Small molecules in plasma of male PAPPA heterozygous mice (negative-mode LC-MS)

Plasma was collected from young adult male mice after a 4-hour fast. The mice are heterozygous for a Pappa knockout and are the comparison group for homozygous knockouts. PAPPA cleaves IGF-binding protein 4 to release IGF-1, and its loss slows growth and extends lifespan in mice. The negative-ion LC-MS method mainly records fatty acids, organic acids and bile acids.

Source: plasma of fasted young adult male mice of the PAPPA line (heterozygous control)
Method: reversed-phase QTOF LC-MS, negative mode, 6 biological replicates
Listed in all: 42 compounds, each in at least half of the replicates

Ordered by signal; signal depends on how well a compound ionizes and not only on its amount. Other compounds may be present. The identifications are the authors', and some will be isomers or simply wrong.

1. Palmitic acid
2. Linoleic acid
3. Docosahexaenoic acid
4. Palmitoleic acid
5. Stearic acid
6. Uric acid
7. Phenylalanine
8. Succinic acid
9. Uridine
10. alpha-Linolenic acid
11. Hyodeoxycholic acid
12. Thymidine
13. 3-Hydroxy-3-methylglutaric acid
14. Leucine
15. Glutaric acid
16. Pantothenic acid
17. Cholic acid
18. Heptadecanoic acid
19. N-Acetylphenylalanine
20. Adipic acid
21. Oxalic acid
22. 4-Pyridoxic acid
23. Ursodiol
24. Taurine
25. Deoxyuridine
26. Benzoic acid
27. LPE 18:0
28. Sebacic acid
29. Histidine
30. Glutathione disulfide
31. Behenic acid
32. Lysine
33. Glycocholic acid: found in 5 of 6
34. dUMP
35. Glutamine
36. cis-Aconitic acid: found in 5 of 6
37. Kynurenic acid
38. Hexacosanoic acid
39. Aspartic acid
40. S-Adenosylhomocysteine
41. Tricosanoic acid
42. Xanthurenic acid: found in 3 of 6

Palmitic, linoleic and docosahexaenoic acid are the most intense features, followed by palmitoleic and stearic acid; uric acid, phenylalanine and succinic acid are the most intense non-lipid features. Dicarboxylic acids such as glutaric, adipic and sebacic acid appear at low levels.